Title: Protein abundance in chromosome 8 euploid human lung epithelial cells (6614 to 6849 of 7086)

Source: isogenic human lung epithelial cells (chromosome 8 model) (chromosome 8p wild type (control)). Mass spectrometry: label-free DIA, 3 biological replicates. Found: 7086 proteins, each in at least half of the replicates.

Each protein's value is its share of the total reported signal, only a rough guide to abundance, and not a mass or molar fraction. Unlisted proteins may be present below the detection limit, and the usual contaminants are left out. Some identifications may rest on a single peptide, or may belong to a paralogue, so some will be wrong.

rank,symbol,description,amount (ppm),detected_in
6614,NCOA7,Nuclear receptor coactivator 7,4.5,3/3
6615,DYNC2LI1,Cytoplasmic dynein 2 light intermediate chain 1,4.5,3/3
6616,SENP1,Sentrin-specific protease 1,4.5,3/3
6617,PPP1R35,Protein phosphatase 1 regulatory subunit 35,4.5,3/3
6618,CDKN3,Cyclin-dependent kinase inhibitor 3,4.5,3/3
6619,MIGA2,Mitoguardin 2,4.5,3/3
6620,SEPHS2,"Selenide, water dikinase 2",4.5,3/3
6621,SYNJ2,Synaptojanin-2,4.5,3/3
6622,APAF1,Apoptotic protease-activating factor 1,4.5,3/3
6623,DGKQ,Diacylglycerol kinase theta,4.5,3/3
6624,DTD2,D-aminoacyl-tRNA deacylase 2,4.5,3/3
6625,USP1,Ubiquitin carboxyl-terminal hydrolase 1,4.5,3/3
6626,KAT2A,Histone acetyltransferase KAT2A,4.5,3/3
6627,PCGF6,Polycomb group RING finger protein 6,4.5,3/3
6628,TRIM4,E3 ubiquitin-protein ligase TRIM4,4.5,3/3
6629,CFAP97,Cilia- and flagella-associated protein 97,4.4,3/3
6630,KDM6A,Lysine-specific demethylase 6A,4.4,3/3
6631,CEP57,Centrosomal protein of 57 kDa,4.4,3/3
6632,FAM83F,Protein FAM83F,4.4,3/3
6633,WDR76,WD repeat-containing protein 76,4.4,3/3
6634,OGFRL1,Opioid growth factor receptor-like protein 1,4.4,3/3
6635,UBA7,Ubiquitin-like modifier-activating enzyme 7,4.4,3/3
6636,PIGL,N-acetylglucosaminyl-phosphatidylinositol de-N-acetylase,4.4,3/3
6637,JMJD4,2-oxoglutarate and iron-dependent oxygenase JMJD4,4.4,3/3
6638,HLA-E,"HLA class I histocompatibility antigen, alpha chain E",4.4,3/3
6639,TMEM163,Transmembrane protein 163,4.3,3/3
6640,CCDC82,Coiled-coil domain-containing protein 82,4.3,3/3
6641,LGALS7,Galectin-7,4.3,3/3
6642,KIAA1143,Uncharacterized protein KIAA1143,4.3,3/3
6643,ZC3HAV1L,Zinc finger CCCH-type antiviral protein 1-like,4.3,3/3
6644,DUS2,tRNA-dihydrouridine(20) synthase [NAD(P)+]-like,4.3,3/3
6645,ARHGEF12,Rho guanine nucleotide exchange factor 12,4.3,3/3
6646,MAPK12,Mitogen-activated protein kinase 12,4.3,3/3
6647,PIK3CB,"Phosphatidylinositol 4,5-bisphosphate 3-kinase catalytic subunit beta isoform",4.3,3/3
6648,CYB5R2,NADH-cytochrome b5 reductase 2,4.3,3/3
6649,ZDHHC3,Palmitoyltransferase ZDHHC3,4.3,3/3
6650,YAF2,YY1-associated factor 2,4.3,3/3
6651,PASK,PAS domain-containing serine/threonine-protein kinase,4.3,3/3
6652,CDH13,Cadherin-13,4.2,3/3
6653,MTARC1,Mitochondrial amidoxime-reducing component 1,4.2,3/3
6654,NSMAF,Protein FAN,4.2,3/3
6655,NSD1,"Histone-lysine N-methyltransferase, H3 lysine-36 specific",4.2,3/3
6656,ACBD5/ACBD4,Acyl-CoA-binding domain-containing protein 5,4.2,3/3
6657,HPS1,BLOC-3 complex member HPS1,4.2,2/3
6658,NR2F2,COUP transcription factor 2,4.2,3/3
6659,ACOT2/ACOT1,"Acyl-coenzyme A thioesterase 2, mitochondrial",4.2,3/3
6660,CDCA4,Cell division cycle-associated protein 4,4.2,2/3
6661,CEP192,Centrosomal protein of 192 kDa,4.2,3/3
6662,COA1,Cytochrome c oxidase assembly factor 1 homolog,4.2,3/3
6663,ANKRD27,Ankyrin repeat domain-containing protein 27,4.2,3/3
6664,PDZD8,PDZ domain-containing protein 8,4.2,3/3
6665,ZFP64,Zinc finger protein 64,4.2,3/3
6666,FAM234B,Protein FAM234B,4.2,3/3
6667,PWWP2A,PWWP domain-containing protein 2A,4.2,3/3
6668,AFAP1,Actin filament-associated protein 1,4.2,3/3
6669,INPP5B,"Type II inositol 1,4,5-trisphosphate 5-phosphatase",4.2,3/3
6670,DLG5,Disks large homolog 5,4.2,3/3
6671,ATP9A,Probable phospholipid-transporting ATPase IIA,4.2,3/3
6672,COA5,Cytochrome c oxidase assembly factor 5,4.2,3/3
6673,AIRIM,AFG2-interacting ribosome maturation factor,4.2,3/3
6674,VPS13A,Intermembrane lipid transfer protein VPS13A,4.2,3/3
6675,PITX1,Pituitary homeobox 1,4.2,3/3
6676,SLC16A7,Monocarboxylate transporter 2,4.1,3/3
6677,POLR3H,DNA-directed RNA polymerase III subunit RPC8,4.1,3/3
6678,SRR,Serine racemase,4.1,3/3
6679,MIGA1,Mitoguardin 1,4.1,3/3
6680,STN1,CST complex subunit STN1,4.1,3/3
6681,TMEM68,DGAT1/2-independent enzyme synthesizing storage lipids,4.1,3/3
6682,OPHN1,Oligophrenin-1,4.1,2/3
6683,WDR7,WD repeat-containing protein 7,4.1,3/3
6684,CTDSP1,Carboxy-terminal domain RNA polymerase II polypeptide A small phosphatase 1,4.1,3/3
6685,TAF1B,TATA box-binding protein-associated factor RNA polymerase I subunit B,4.1,3/3
6686,POM121,Nuclear envelope pore membrane protein POM 121,4.1,3/3
6687,BRMS1,Breast cancer metastasis-suppressor 1,4.1,3/3
6688,CEP95,Centrosomal protein of 95 kDa,4.1,3/3
6689,PRKD3,Serine/threonine-protein kinase D3,4,3/3
6690,UBXN8,UBX domain-containing protein 8,4,3/3
6691,SCYL3,Protein-associating with the carboxyl-terminal domain of ezrin,4,3/3
6692,DNMBP,Dynamin-binding protein,4,3/3
6693,ALKBH1,Nucleic acid dioxygenase ALKBH1,4,3/3
6694,DPH7,Diphthine methyltransferase,4,3/3
6695,ANKH,Mineralization regulator ANKH,4,3/3
6696,SP2,Transcription factor Sp2,4,3/3
6697,TLK2,Serine/threonine-protein kinase tousled-like 2,4,3/3
6698,SYNE1,Nesprin-1,4,3/3
6699,GFAP,Glial fibrillary acidic protein,4,2/3
6700,BNIP3L,BCL2/adenovirus E1B 19 kDa protein-interacting protein 3-like,4,2/3
6701,FOXP4,Forkhead box protein P4,3.9,3/3
6702,ABL2,Tyrosine-protein kinase ABL2,3.9,3/3
6703,SERPINE2,Glia-derived nexin,3.9,3/3
6704,MAP4K3,Mitogen-activated protein kinase kinase kinase kinase 3,3.9,3/3
6705,AMD1,S-adenosylmethionine decarboxylase proenzyme,3.9,3/3
6706,MEST,Mesoderm-specific transcript homolog protein,3.9,3/3
6707,SNRNP48,U11/U12 small nuclear ribonucleoprotein 48 kDa protein,3.9,3/3
6708,GPN2,GPN-loop GTPase 2,3.9,3/3
6709,PLD1,Phospholipase D1,3.9,3/3
6710,ADAM8,Disintegrin and metalloproteinase domain-containing protein 8,3.9,3/3
6711,DXO,Decapping and exoribonuclease protein,3.9,3/3
6712,NBEAL2,Neurobeachin-like protein 2,3.9,3/3
6713,DAP,Death-associated protein 1,3.9,3/3
6714,CCM2,Cerebral cavernous malformations 2 protein,3.9,3/3
6715,ERRFI1,ERBB receptor feedback inhibitor 1,3.9,3/3
6716,PTPN18,Tyrosine-protein phosphatase non-receptor type 18,3.9,3/3
6717,BBS7,BBSome complex member BBS7,3.9,3/3
6718,AGA,N(4)-(beta-N-acetylglucosaminyl)-L-asparaginase,3.9,3/3
6719,TM2D2,TM2 domain-containing protein 2,3.9,3/3
6720,HPS3,BLOC-2 complex member HPS3,3.8,3/3
6721,ABCA1,Phospholipid-transporting ATPase ABCA1,3.8,3/3
6722,RABL2A/RABL2B,Rab-like protein 2A,3.8,3/3
6723,ANKRD52,Serine/threonine-protein phosphatase 6 regulatory ankyrin repeat subunit C,3.8,3/3
6724,ARHGAP21,Rho GTPase-activating protein 21,3.8,3/3
6725,TRIM3,Tripartite motif-containing protein 3,3.8,3/3
6726,RNF4,E3 ubiquitin-protein ligase RNF4,3.8,3/3
6727,STK17B,Serine/threonine-protein kinase 17B,3.8,3/3
6728,CLK4,Dual specificity protein kinase CLK4,3.8,3/3
6729,RAB8B,Ras-related protein Rab-8B,3.8,3/3
6730,LRRC58,Leucine-rich repeat-containing protein 58,3.8,3/3
6731,FOXJ2,Forkhead box protein J2,3.8,3/3
6732,ANGPTL4,Angiopoietin-related protein 4,3.8,3/3
6733,SENP6,Sentrin-specific protease 6,3.8,3/3
6734,MBD4,Methyl-CpG-binding domain protein 4,3.8,2/3
6735,F2RL1,Proteinase-activated receptor 2,3.8,3/3
6736,KLF13,Krueppel-like factor 13,3.8,3/3
6737,NBR1,Next to BRCA1 gene 1 protein,3.8,3/3
6738,IFI27,"Interferon alpha-inducible protein 27, mitochondrial",3.7,3/3
6739,SOS2,Son of sevenless homolog 2,3.7,3/3
6740,LRP8,Low-density lipoprotein receptor-related protein 8,3.7,3/3
6741,SUOX,"Sulfite oxidase, mitochondrial",3.7,3/3
6742,CLSTN1,Calsyntenin-1,3.7,3/3
6743,PLCH2,"1-phosphatidylinositol 4,5-bisphosphate phosphodiesterase eta-2",3.7,3/3
6744,B3GALNT1,"UDP-GalNAc:beta-1,3-N-acetylgalactosaminyltransferase 1",3.7,3/3
6745,SAP30,Histone deacetylase complex subunit SAP30,3.7,3/3
6746,CBS,Cystathionine beta-synthase,3.7,3/3
6747,PMEPA1,Protein TMEPAI,3.7,3/3
6748,AFAP1L1,Actin filament-associated protein 1-like 1,3.7,3/3
6749,MNT,Max-binding protein MNT,3.7,3/3
6750,SFR1,Swi5-dependent recombination DNA repair protein 1 homolog,3.7,3/3
6751,PTPN3,Tyrosine-protein phosphatase non-receptor type 3,3.7,3/3
6752,RECQL5,ATP-dependent DNA helicase Q5,3.6,3/3
6753,HERPUD1,Homocysteine-responsive endoplasmic reticulum-resident ubiquitin-like domain member 1 protein,3.6,3/3
6754,TRAPPC14,Trafficking protein particle complex subunit 14,3.6,3/3
6755,TM2D3,TM2 domain-containing protein 3,3.6,3/3
6756,ZBTB9,Zinc finger and BTB domain-containing protein 9,3.6,3/3
6757,SHROOM1,Protein Shroom1,3.6,3/3
6758,XRCC3,DNA repair protein XRCC3,3.6,3/3
6759,CLN3,Battenin,3.6,3/3
6760,LIPE,Hormone-sensitive lipase,3.6,3/3
6761,TPST1,Protein-tyrosine sulfotransferase 1,3.5,3/3
6762,SLC29A2,Equilibrative nucleoside transporter 2,3.5,3/3
6763,TNFAIP8L3,Tumor necrosis factor alpha-induced protein 8-like protein 3,3.5,3/3
6764,CNRIP1,CB1 cannabinoid receptor-interacting protein 1,3.5,3/3
6765,MELTF,Melanotransferrin,3.5,3/3
6766,AP5M1,AP-5 complex subunit mu-1,3.5,3/3
6767,SEPTIN3,Neuronal-specific septin-3,3.5,3/3
6768,C6orf89,Bombesin receptor-activated protein C6orf89,3.5,3/3
6769,TM2D1,TM2 domain-containing protein 1,3.5,3/3
6770,FAM20B,Glycosaminoglycan xylosylkinase,3.5,3/3
6771,LIMD2,LIM domain-containing protein 2,3.5,3/3
6772,MRNIP,MRN complex-interacting protein,3.5,3/3
6773,OSMR,Oncostatin-M-specific receptor subunit beta,3.5,3/3
6774,MFSD9,Major facilitator superfamily domain-containing protein 9,3.5,3/3
6775,SNAPC1,snRNA-activating protein complex subunit 1,3.5,3/3
6776,TMEM102,Transmembrane protein 102,3.5,3/3
6777,CCNT2,Cyclin-T2,3.5,3/3
6778,MSRB2,"Methionine-R-sulfoxide reductase B2, mitochondrial",3.5,3/3
6779,TAF2,Transcription initiation factor TFIID subunit 2,3.4,3/3
6780,CEP76,Centrosomal protein of 76 kDa,3.4,3/3
6781,RLIM,E3 ubiquitin-protein ligase RLIM,3.4,3/3
6782,TWNK,Twinkle mtDNA helicase,3.4,3/3
6783,RHOF,Rho-related GTP-binding protein RhoF,3.4,3/3
6784,ASNSD1,Asparagine synthetase domain-containing protein 1,3.4,3/3
6785,ATG14,Beclin 1-associated autophagy-related key regulator,3.4,3/3
6786,RNF146,E3 ubiquitin-protein ligase RNF146,3.4,3/3
6787,AGGF1,Angiogenic factor with G patch and FHA domains 1,3.4,3/3
6788,TAF4,Transcription initiation factor TFIID subunit 4,3.4,3/3
6789,GDPGP1,GDP-D-glucose phosphorylase 1,3.4,3/3
6790,TCF12,Transcription factor 12,3.4,2/3
6791,PITPNM3,Membrane-associated phosphatidylinositol transfer protein 3,3.4,3/3
6792,NFKBIA,NF-kappa-B inhibitor alpha,3.4,3/3
6793,ZNF217,Zinc finger protein 217,3.4,3/3
6794,STRADA,STE20-related kinase adapter protein alpha,3.4,3/3
6795,TASOR2,Protein TASOR 2,3.4,3/3
6796,NPRL2,GATOR1 complex protein NPRL2,3.4,3/3
6797,CARD6,Caspase recruitment domain-containing protein 6,3.3,3/3
6798,ALDH3A1,"Aldehyde dehydrogenase, dimeric NADP-preferring",3.3,3/3
6799,SEMA3C,Semaphorin-3C,3.3,2/3
6800,VPS8,Vacuolar protein sorting-associated protein 8 homolog,3.3,3/3
6801,ETV6,Transcription factor ETV6,3.3,3/3
6802,NBDY,Negative regulator of P-body association,3.3,3/3
6803,MPC1,Mitochondrial pyruvate carrier 1,3.3,3/3
6804,TAOK2,Serine/threonine-protein kinase TAO2,3.3,3/3
6805,ULBP3,UL16-binding protein 3,3.3,3/3
6806,GPAT4,Glycerol-3-phosphate acyltransferase 4,3.3,3/3
6807,WDR62,WD repeat-containing protein 62,3.3,3/3
6808,SIN3B,Paired amphipathic helix protein Sin3b,3.2,3/3
6809,E2F3,Transcription factor E2F3,3.2,3/3
6810,METTL18,Histidine protein methyltransferase 1 homolog,3.2,3/3
6811,NME4,"Nucleoside diphosphate kinase, mitochondrial",3.2,3/3
6812,MAP3K2,Mitogen-activated protein kinase kinase kinase 2,3.2,3/3
6813,CHPF,Chondroitin sulfate synthase 2,3.2,3/3
6814,B3GALT6,"Beta-1,3-galactosyltransferase 6",3.2,3/3
6815,FBXW2,F-box/WD repeat-containing protein 2,3.2,3/3
6816,HMHB1,Minor histocompatibility protein HB-1,3.2,3/3
6817,POLR1H,DNA-directed RNA polymerase I subunit RPA12,3.2,3/3
6818,MINDY2,Ubiquitin carboxyl-terminal hydrolase MINDY-2,3.2,2/3
6819,UBTD2,Ubiquitin domain-containing protein 2,3.2,3/3
6820,ZNF668,Zinc finger protein 668,3.2,3/3
6821,ZNF3,Zinc finger protein 3,3.2,3/3
6822,KDM4B,Lysine-specific demethylase 4B,3.2,3/3
6823,GTPBP2,GTP-binding protein 2,3.2,3/3
6824,TECPR2,Tectonin beta-propeller repeat-containing protein 2,3.2,3/3
6825,TPST2,Protein-tyrosine sulfotransferase 2,3.2,3/3
6826,PEX26,Peroxisome assembly protein 26,3.2,3/3
6827,CCDC8,Coiled-coil domain-containing protein 8,3.1,3/3
6828,PRR5L,Proline-rich protein 5-like,3.1,3/3
6829,CNPY4,Protein canopy homolog 4,3.1,2/3
6830,BLTP3A,Bridge-like lipid transfer protein family member 3A,3.1,3/3
6831,PIBF1,Progesterone-induced-blocking factor 1,3.1,3/3
6832,TUT4,Terminal uridylyltransferase 4,3.1,3/3
6833,KBTBD2,Kelch repeat and BTB domain-containing protein 2,3.1,3/3
6834,TGFBR2,TGF-beta receptor type-2,3.1,3/3
6835,GET1,Guided entry of tail-anchored proteins factor 1,3.1,3/3
6836,FMNL3,Formin-like protein 3,3.1,2/3
6837,NDUFAF6,"NADH dehydrogenase (ubiquinone) complex I, assembly factor 6",3,3/3
6838,TYSND1,Peroxisomal leader peptide-processing protease,3,3/3
6839,C6orf120,UPF0669 protein C6orf120,3,3/3
6840,DCAF4,DDB1- and CUL4-associated factor 4,3,3/3
6841,ARHGEF17,Rho guanine nucleotide exchange factor 17,3,3/3
6842,ZNF143,Zinc finger protein 143,3,3/3
6843,FBXL20,F-box/LRR-repeat protein 20,3,3/3
6844,MDK,Midkine,3,3/3
6845,SCAI,Protein SCAI,3,3/3
6846,APC,Adenomatous polyposis coli protein,3,3/3
6847,ZNF22,Zinc finger protein 22,3,3/3
6848,TSKU,Tsukushi,3,3/3
6849,BLZF1,Golgin-45,3,3/3